## PC P-16:0_16:1

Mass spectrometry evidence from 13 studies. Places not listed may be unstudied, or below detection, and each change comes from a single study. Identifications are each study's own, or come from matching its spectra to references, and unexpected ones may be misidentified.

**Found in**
• blood plasma (Mus musculus): 3 studies
• blood plasma (Homo sapiens): 2 studies
• blood serum (Homo sapiens): 1 study
• dedifferentiated liposarcoma cells (Homo sapiens): 1 study
• subcutaneous adipose tissue (Homo sapiens): 1 study
• visceral adipose tissue (Homo sapiens): 1 study
• HT-1080 cells (Homo sapiens): 1 study
• heart (Mus musculus): 1 study
• heart ventricle (Mus musculus): 1 study

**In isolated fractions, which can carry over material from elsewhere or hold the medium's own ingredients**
• skeletal muscle, mitochondria (Homo sapiens): 1 study
• skeletal muscle, mitochondria (Mus musculus): 1 study
• kidney cortex, mitochondria (Rattus norvegicus): 1 study

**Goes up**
• pansteatitis vs healthy, in males [adipose tissue of wild-caught male Mozambique tilapia from Loskop Dam]: 4.3× (n=9)
• dilated cardiomyopathy vs non-transgenic, both on standard chow [ventricles of 26-week-old female mice]: 2.6× (n=8)
• alkylglycerol diet vs standard chow, in dilated cardiomyopathy [ventricles of 26-week-old female mice]: 1.9× (n=7)
• alkylglycerol diet vs standard chow, in non-transgenic mice [ventricles of 26-week-old female mice]: 2.1× (n=11)
• dilated cardiomyopathy vs non-transgenic, both on standard chow [ventricles of 26-week-old male mice]: 2.6× (n=7); this study has 2 more such comparisons

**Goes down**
• streptozotocin-induced diabetes (16 weeks) vs non-diabetic vehicle [blood plasma of adult male FVB/NJ mice]: 2× (n=6)